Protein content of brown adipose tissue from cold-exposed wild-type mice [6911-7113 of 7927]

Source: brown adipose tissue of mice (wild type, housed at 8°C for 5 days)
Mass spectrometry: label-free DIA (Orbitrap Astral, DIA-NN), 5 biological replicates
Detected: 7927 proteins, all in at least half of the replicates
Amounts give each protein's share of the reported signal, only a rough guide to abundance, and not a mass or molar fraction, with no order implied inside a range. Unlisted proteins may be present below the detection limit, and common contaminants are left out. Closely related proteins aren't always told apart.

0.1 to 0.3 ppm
gene,name
Aatf,Protein AATF
Abca3,Phospholipid-transporting ATPase ABCA3
Abcc10,ATP-binding cassette sub-family C member 10
Adat1,tRNA-specific adenosine deaminase 1
Amn1,Protein AMN1 homolog
Ano8,Anoctamin-8
Arb2a,Cotranscriptional regulator ARB2A
Arhgap24,Rho GTPase-activating protein 24
Asah2,Neutral ceramidase
Atat1,Alpha-tubulin N-acetyltransferase 1
Baz1a,Bromodomain adjacent to zinc finger domain protein 1A
Bcl7c,B-cell CLL/lymphoma 7 protein family member C
Borcs5,BLOC-1-related complex subunit 5
Ca7,Carbonic anhydrase 7
Cables1,CDK5 and ABL1 enzyme substrate 1
Ccpg1,Cell cycle progression protein 1
Ccser2,Serine-rich coiled-coil domain-containing protein 2
Cd300ld3,CMRF35-like molecule 3
Cd40,Tumor necrosis factor receptor superfamily member 5
Cdc27,Cell division cycle protein 27 homolog
Cebpz,CCAAT/enhancer-binding protein zeta
Chd1,Chromodomain-helicase-DNA-binding protein 1
Chst14,Carbohydrate sulfotransferase 14
Churc1,Protein Churchill
Ckmt1,"Creatine kinase U-type, mitochondrial"
Clstn1,Calsyntenin-1
Cmah,Cytidine monophosphate-N-acetylneuraminic acid hydroxylase
Cmss1,Protein CMSS1
Cnot6l,CCR4-NOT transcription complex subunit 6-like
Commd8,COMM domain-containing protein 8
Cpne6,Copine-6
Cpsf4,Cleavage and polyadenylation specificity factor subunit 4
Custos,Protein CUSTOS
Cyld,Ubiquitin carboxyl-terminal hydrolase CYLD
Ddx18,ATP-dependent RNA helicase DDX18
Dgka,Diacylglycerol kinase alpha
Dnajb5,DnaJ homolog subfamily B member 5
Dnajc17,DnaJ homolog subfamily C member 17
Dusp15,Dual specificity protein phosphatase 15
Dyrk1b,Dual specificity tyrosine-phosphorylation-regulated kinase 1B
Eed,Polycomb protein EED
Elf1,ETS-related transcription factor Elf-1
Epm2a,Laforin
Ess2,Splicing factor ESS-2 homolog
Fastkd1,"FAST kinase domain-containing protein 1, mitochondrial"
Fcgr3,Low affinity immunoglobulin gamma Fc region receptor III
Fchsd1,F-BAR and double SH3 domains protein 1
Fdx2,"Ferredoxin-2, mitochondrial"
Fhl5,Four and a half LIM domains protein 5
Fkrp,Ribitol 5-phosphate transferase FKRP
Fktn,Ribitol-5-phosphate transferase FKTN
Fnbp4,Formin-binding protein 4
Fzd4,Frizzled-4
Galnt10,Polypeptide N-acetylgalactosaminyltransferase 10
Gfod2,Glucose-fructose oxidoreductase domain-containing protein 2
Gga3,ADP-ribosylation factor-binding protein GGA3
Gimap6,GTPase IMAP family member 6
Gjc3,Gap junction gamma-3 protein
Gng7,Guanine nucleotide-binding protein G(I)/G(S)/G(O) subunit gamma-7
Gnl3l,Guanine nucleotide-binding protein-like 3-like protein
Gpatch8,G patch domain-containing protein 8
Gramd1a,Protein Aster-A
Gramd2b,GRAM domain-containing protein 2B
Grpel2,"GrpE protein homolog 2, mitochondrial"
Gtf2e1,General transcription factor IIE subunit 1
Gtf2ird1,General transcription factor II-I repeat domain-containing protein 1
H2-T23,"H-2 class I histocompatibility antigen, D-37 alpha chain"
Hapln3,Hyaluronan and proteoglycan link protein 3
Haus7,HAUS augmin-like complex subunit 7
Hcfc2,Host cell factor 2
Heg1,Protein HEG homolog 1
Herc2,E3 ubiquitin-protein ligase HERC2
Herpud1,Homocysteine-responsive endoplasmic reticulum-resident ubiquitin-like domain member 1 protein
Hgh1,Protein HGH1 homolog
Hs6st1,Heparan-sulfate 6-O-sulfotransferase 1
Hspbap1,HSPB1-associated protein 1
Ifi203,Interferon-activable protein 203
Igf1r,Insulin-like growth factor 1 receptor
Irs1,Insulin receptor substrate 1
Kdm2a,Lysine-specific demethylase 2A
Kdm5a,Lysine-specific demethylase 5A
Krr1,KRR1 small subunit processome component homolog
Loxl3,Lysyl oxidase homolog 3
Lpin2,Phosphatidate phosphatase LPIN2
Lrrc1,Leucine-rich repeat-containing protein 1
Lrrc39,Leucine-rich repeat-containing protein 39
Map4k3,Mitogen-activated protein kinase kinase kinase kinase 3
Mapk7,Mitogen-activated protein kinase 7
Marchf6,E3 ubiquitin-protein ligase MARCHF6
Mast2,Microtubule-associated serine/threonine-protein kinase 2
Med20,Mediator of RNA polymerase II transcription subunit 20
Med6,Mediator of RNA polymerase II transcription subunit 6
Mettl2,tRNA N(3)-cytidine methyltransferase METTL2
Mief2,Mitochondrial dynamics protein MID49
Mrap,Melanocortin-2 receptor accessory protein
Nacc1,Nucleus accumbens-associated protein 1
Ndst1,Bifunctional heparan sulfate N-deacetylase/N-sulfotransferase 1
Nek1,Serine/threonine-protein kinase Nek1
Nhsl3,NHS-like protein 3
Nme6,Nucleoside diphosphate kinase 6
Nmes1,Normal mucosa of esophagus-specific gene 1 protein
Npm3,Nucleoplasmin-3
Nradd,Death domain-containing membrane protein NRADD
Nubp1,Cytosolic Fe-S cluster assembly factor NUBP1
Olfm1,Noelin
Orai1,Calcium release-activated calcium channel protein 1
Osbpl10,Oxysterol-binding protein-related protein 10
P2rx1,P2X purinoceptor 1
Pacc1,Proton-activated chloride channel
Pak4,Serine/threonine-protein kinase PAK 4
Pcdh12,Protocadherin-12
Pde1a,"Dual specificity calcium/calmodulin-dependent 3',5'-cyclic nucleotide phosphodiesterase 1A"
Pdlim2,PDZ and LIM domain protein 2
Pfdn5,Prefoldin subunit 5
Phc2,Polyhomeotic-like protein 2
Phf1,PHD finger protein 1
Phf10,PHD finger protein 10
Phf14,PHD finger protein 14
Phf20l1,PHD finger protein 20-like protein 1
Phf8,Histone lysine demethylase PHF8
Pign,GPI ethanolamine phosphate transferase 1
Pigp,Phosphatidylinositol N-acetylglucosaminyltransferase subunit P
Pik3cd,"Phosphatidylinositol 4,5-bisphosphate 3-kinase catalytic subunit delta isoform"
Pogz,Pogo transposable element with ZNF domain
Polr1b,DNA-directed RNA polymerase I subunit RPA2
Polr1d,DNA-directed RNA polymerases I and III subunit RPAC2
Polr3gl,DNA-directed RNA polymerase III subunit RPC7-like
Ppp4r3b,Serine/threonine-protein phosphatase 4 regulatory subunit 3B
Prrc2b,Protein PRRC2B
Ptk7,Inactive tyrosine-protein kinase 7
Pyroxd1,Pyridine nucleotide-disulfide oxidoreductase domain-containing protein 1
Q80X32,UPF0461 protein C5orf24 homolog
Rab27a,Ras-related protein Rab-27A
Ramac,RNA guanine-N7 methyltransferase activating subunit
Rcbtb1,RCC1 and BTB domain-containing protein 1
Rcl1,RNA 3'-terminal phosphate cyclase-like protein
Reep4,Receptor expression-enhancing protein 4
Rfc3,Replication factor C subunit 3
Ric8b,Chaperone Ric-8B
Rin2,Ras and Rab interactor 2
Rnf146,E3 ubiquitin-protein ligase RNF146
Rnf41,E3 ubiquitin-protein ligase NRDP1
Rpp40,Ribonuclease P protein subunit p40
Rprd1a,Regulation of nuclear pre-mRNA domain-containing protein 1A
Rreb1,Ras-responsive element-binding protein 1
Rrp15,RRP15-like protein
Rsrc1,Serine/Arginine-related protein 53
Rubcn,Run domain Beclin-1-interacting and cysteine-rich domain-containing protein
Rxrg,Retinoic acid receptor RXR-gamma
Sap30bp,SAP30-binding protein
Scyl3,Protein-associating with the carboxyl-terminal domain of ezrin
Sdf4,45 kDa calcium-binding protein
Selp,P-selectin
Senp7,Sentrin-specific protease 7
Sergef,Secretion-regulating guanine nucleotide exchange factor
Slc22a23,Solute carrier family 22 member 23
Slc39a14,Metal cation symporter ZIP14
Smad1,Mothers against decapentaplegic homolog 1
Snx16,Sorting nexin-16
Spen,Msx2-interacting protein
Ssbp3,Single-stranded DNA-binding protein 3
St7,Suppressor of tumorigenicity 7 protein
Stard3nl,STARD3 N-terminal-like protein
Steep1,STING ER exit protein
Synj2,Synaptojanin-2
Tab3,TGF-beta-activated kinase 1 and MAP3K7-binding protein 3
Taok2,Serine/threonine-protein kinase TAO2
Tcim,Transcriptional and immune response regulator
Tead1,Transcriptional enhancer factor TEF-1
Tfcp2,Alpha-globin transcription factor CP2
Tia1,Cytotoxic granule associated RNA binding protein TIA1
Tmem128,Transmembrane protein 128
Tmem176b,Transmembrane protein 176B
Tmem185a,Transmembrane protein 185A
Tmem260,Protein O-mannosyl-transferase TMEM260
Tmem263,Transmembrane protein 263
Tnrc6c,Trinucleotide repeat-containing gene 6C protein
Top2a,DNA topoisomerase 2-alpha
Tpgs1,Tubulin polyglutamylase complex subunit 1
Tpsb2,Tryptase beta-2
Triap1,TP53-regulated inhibitor of apoptosis 1
Trim12a,Tripartite motif-containing protein 12A
Trim26,Tripartite motif-containing protein 26
Tspan7,Tetraspanin-7
Tusc1,Tumor suppressor candidate gene 1 protein homolog
Ube2q2,Ubiquitin-conjugating enzyme E2 Q2
Ufsp1,Ufm1-specific protease 1
Urm1,Ubiquitin-related modifier 1
Utp18,U3 small nucleolar RNA-associated protein 18 homolog
Utp25,U3 small nucleolar RNA-associated protein 25 homolog
Vamp4,Vesicle-associated membrane protein 4
Vps72,Vacuolar protein sorting-associated protein 72 homolog
Wnt5a,Protein Wnt-5a
Xrcc4,DNA repair protein XRCC4
Zcrb1,Zinc finger CCHC-type and RNA-binding motif-containing protein 1
Zfp36l1,mRNA decay activator protein ZFP36L1
Zfyve27,Protrudin
Zkscan3,Zinc finger protein with KRAB and SCAN domains 3
Zmym4,Zinc finger MYM-type protein 4
Znf219,Zinc finger protein 219
Znf385a,Zinc finger protein 385A
Znf771,Zinc finger protein 771
Znf787,Zinc finger protein 787